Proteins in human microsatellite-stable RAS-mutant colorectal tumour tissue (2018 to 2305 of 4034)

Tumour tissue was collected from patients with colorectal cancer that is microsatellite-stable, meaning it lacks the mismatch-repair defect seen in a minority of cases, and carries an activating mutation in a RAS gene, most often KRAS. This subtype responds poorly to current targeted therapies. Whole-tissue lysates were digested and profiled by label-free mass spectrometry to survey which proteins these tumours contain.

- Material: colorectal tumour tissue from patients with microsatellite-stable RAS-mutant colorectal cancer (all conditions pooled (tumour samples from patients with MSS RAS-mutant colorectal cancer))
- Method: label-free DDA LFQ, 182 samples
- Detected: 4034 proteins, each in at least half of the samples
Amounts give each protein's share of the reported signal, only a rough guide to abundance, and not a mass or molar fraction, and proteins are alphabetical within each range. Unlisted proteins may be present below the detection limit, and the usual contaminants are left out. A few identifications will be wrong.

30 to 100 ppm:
- ACSL4
- AEBP1
- AFM
- ALDH16A1
- ANPEP
- AP3M1
- ARPC5L
- ARSA
- ATP5F1EP2/ATP5F1E
- ATP5IF1
- ATP6V0D1
- BID
- BPHL
- CAPN5
- CC2D1A
- CCDC6
- CERS2
- CHID1
- CHP1
- CLPX
- COPG2
- COQ5
- COQ9
- CRYAB
- CSNK1A1
- DDRGK1
- DERL1
- DLG1
- DNAJC11
- DYNC1LI1
- EDC4
- EMC2
- ENTPD5
- EPB41
- ERLIN1
- G3BP2
- GLUL
- GNA11
- GUK1
- HCLS1
- HDAC2
- HLA-DPA1
- ITLN1
- LAMA4
- LAMTOR1
- LAMTOR3
- LTBP2
- MOB1A/MOB1B
- MRPL4
- MRPS18B
- MRPS23
- MT-ATP6
- NAT10
- NDUFA2
- NUDCD1
- PDE12
- PDS5A
- PIN1
- PPID
- PPM1A
- PRKCD
- PRPF31
- PUS7
- QPRT
- RAB5B
- RAD21
- RPA2
- RPL39P5/RPL39
- RRM1
- RTN3
- SCAMP2
- SEC24A
- SERPIND1
- SHTN1
- SKIC8
- SLC44A1
- SNRNP40
- SOD3
- SPINT1
- SYAP1
- THBS2
- THYN1
- TMED5
- TSG101
- UBLCP1
- UROD
- USP39
- VPS28
- VTA1
- WASF2
- ZC3H15

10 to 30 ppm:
- ABCC3
- ABCF2
- ACSF3
- ADAM10
- ADI1
- ADPRS
- AGL
- ALDH1L1
- ALG5
- ANXA13
- APOC3
- APPL1
- ARHGAP17
- ARHGEF16
- ARMT1
- ATP5MJ
- ATP6V1C1
- ATXN2L
- BACC1
- C2
- CA12
- CAMP
- CANT1
- CBX5
- CCDC124
- CD163
- CDK5
- CEACAM1
- CFI
- CHORDC1
- CIRBP
- CNPY3
- COA6
- COG4
- COL3A1
- COL4A1
- COQ8A
- CPSF7
- CRYM
- CSTF2/CSTF2T
- DDI2
- DENR
- DNAJC10
- DNAJC8
- DPP4
- EIF2B1
- ENAH
- ENO2
- ENOPH1
- EPHB3
- EPS8L2
- ESRP1
- FAM3C
- FAU
- FDFT1
- FKBP11
- FNTA
- FXR1
- GADD45GIP1
- GAK
- GBA1
- GCDH
- GCLC
- GCSH
- GHITM
- GLA
- GLIPR2
- GLRX5
- GNL1
- GPRC5A
- GRSF1
- GSTT1
- GTF2F2
- GTPBP4
- H1-3
- H1-4
- HAT1
- HECTD3
- HGS
- HSD11B2
- HTATSF1
- ICAM1
- IDI1
- IGFBP7
- IGKV3-15
- ITGA5
- ITGAM
- KIAA1217
- KIF2A
- KIFBP
- KPNA2
- KPNA3
- LEMD2
- LGMN
- LIPA
- LSP1
- LUC7L3
- LYPLAL1
- MAN2B1
- MAP1S
- MAPK14
- MBOAT7
- MRC2
- MRPL1
- MRPL24
- MRPL38
- MRPL41
- MRPL44
- MRPL45
- MRPL47
- MRPL58
- MRPS27
- MRTO4
- MT2A/MT1X/MT1M
- MTX1
- MTX2
- MX1
- MYO1A
- NADK2
- NAGA
- NAPG
- NDUFA6
- NDUFS4
- NENF
- NHP2
- NME3
- NT5C
- NUDT4/NUDT11/NUDT10
- NUP210
- OGFR
- OTOF
- P4HA2
- PAIP1
- PAXX
- PCNP
- PDHX
- PDK3
- PLXNA1
- POLDIP2
- PPIH
- PPIL1
- PPL
- PPME1
- PPP2R5D
- PSMB5
- PTER
- PTGFRN
- PTK7
- PTPN23
- PTRH2
- PURA
- QSOX1
- RAB35
- RAB4A
- RAP1GDS1
- RAP2B
- RBBP9
- RBP4
- RCN2
- RDH11
- RHEB
- RNF40
- RUFY1
- SCAMP3
- SCPEP1
- SDHC
- SEPTIN6
- SH3BP1
- SLC25A12
- SMC4
- SMTN
- SPAG9
- SPARC
- SRSF10
- STK4
- STRN
- SUN2
- SUPV3L1
- TACC2
- TARS2
- TBL1XR1
- TIMM9
- TIPRL
- TNS3
- TOLLIP
- TPPP3
- TRA2A
- TRMT112
- TXLNA
- UFD1
- UFM1
- UGT1A6
- VPS36
- VWA8
- WBP11
- WDFY1
- WDR77